CTHT_0028610 6-phosphofructo-2-kinase/fructose-2, 6-bisphosphatase-like protein in Chaetomium thermophilum

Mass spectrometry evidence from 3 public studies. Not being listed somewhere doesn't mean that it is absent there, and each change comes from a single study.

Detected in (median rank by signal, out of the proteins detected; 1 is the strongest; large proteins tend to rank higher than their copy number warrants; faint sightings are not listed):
* cultured cells | rank 1000 of 5000 (1 study)
* mycelium | rank 1300 of 3700 (1 study)

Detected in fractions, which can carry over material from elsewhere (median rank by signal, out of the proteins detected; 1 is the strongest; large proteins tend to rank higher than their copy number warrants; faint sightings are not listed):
* cultured cells, high-molecular-weight SEC fractions | rank 400 of 3000 (1 study)